**Proteins co-purifying with endogenously 9xFLAG-tagged RPS18 from human HEK293T cells**

RPS18 (uS13) is a protein of the small (40S) ribosomal subunit. Its gene was edited in human HEK293T cells to add a C-terminal 9xFLAG tag at native expression, and anti-FLAG affinity purifications from these cells were compared with those from untagged parental cells.

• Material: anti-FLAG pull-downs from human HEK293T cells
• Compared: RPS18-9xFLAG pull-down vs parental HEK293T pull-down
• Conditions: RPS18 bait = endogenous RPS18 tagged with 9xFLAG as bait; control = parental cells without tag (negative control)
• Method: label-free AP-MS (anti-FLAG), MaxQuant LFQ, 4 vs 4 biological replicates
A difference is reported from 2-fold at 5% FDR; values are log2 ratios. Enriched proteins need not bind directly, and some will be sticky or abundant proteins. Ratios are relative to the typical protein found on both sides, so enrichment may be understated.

Of 1657 proteins tested, 86 were enriched.

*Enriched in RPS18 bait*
Gene	Log2 ratio
BYSL	+7.6
NOB1	+7.4
RRP12	+6.3
PNO1	+5.6
TSR1	+4.0
GPKOW	+3.9
KRR1	+3.8
PSME3	+3.2
ABCF2	+2.5
DIMT1	+2.2
PDCD10	+2.1
DRG1	+2.1
PDIA3	+2.0
YBX1	+1.8
RPS15	+1.8
RPL17	+1.7
EIF2S3/EIF2S3B	+1.7
RPS25	+1.6
RPS24	+1.5
SDF2L1	+1.5
SERBP1	+1.5
EIF4E	+1.5
CCDC50	+1.5
RPS14	+1.5
RPS5	+1.4
NTPCR	+1.4
RSL1D1	+1.4
NAP1L4	+1.4
NAP1L1	+1.4
RPS17	+1.4
RPS12	+1.4
RPS3A	+1.4
ALKBH5	+1.3
RACK1	+1.3
RPS16	+1.3
FAU	+1.3
HDLBP	+1.3
TPRN	+1.3
SRCAP	+1.3
RPS28	+1.3
ACTL6A	+1.3
RPS21	+1.2
RPS3	+1.2
TMEM11	+1.2
RPS7	+1.2
RPS18	+1.2
RPS20	+1.2
PRMT5	+1.2
RPS9	+1.2
RPS2	+1.2
LSR	+1.2
YBX3	+1.2
RPS4X	+1.2
RPS10/RPS10P5	+1.2
RPS19	+1.1
TUFM	+1.1
SMARCB1	+1.1
H2BC21/H2BC3/H2BC17/…	+1.1
RPSA	+1.1
RPL38	+1.1
TUBB8	+1.1
PPP1CB	+1.1
NACA	+1.1
RPS13	+1.1
LARP1	+1.1
EFHD2	+1.1
KIAA1671	+1.1
PPP1R18	+1.0
G3BP2	+1.0
IPO5	+1.0
TOM1L2	+1.0
DNAJB11	+1.0
RPS8	+1.0
SMARCA5	+1.0
RPS15A	+1.0

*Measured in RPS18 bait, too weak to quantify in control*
Gene	Replicates detected
RIOK3	4/4
LTV1	4/4
TOP3A	4/4
KRI1	4/4
NAA10/NAA11	4/4
ZC3H15	4/4
EIF2D	4/4
DHX36	4/4
PARN	4/4
DHX57	4/4
NOP16	4/4

The most enriched proteins are factors that assemble and check the small subunit in its late precursor stage, including BYSL, NOB1, PNO1, TSR1, LTV1, RIOK3 and RRP12, together with the rRNA methyltransferase DIMT1; earlier nucleolar processing factors such as KRR1 and KRI1 are also enriched. Other 40S ribosomal proteins rise only modestly. Since whole pre-ribosomes and ribosomes co-purify, the list reflects 40S-associated complexes rather than direct partners of RPS18.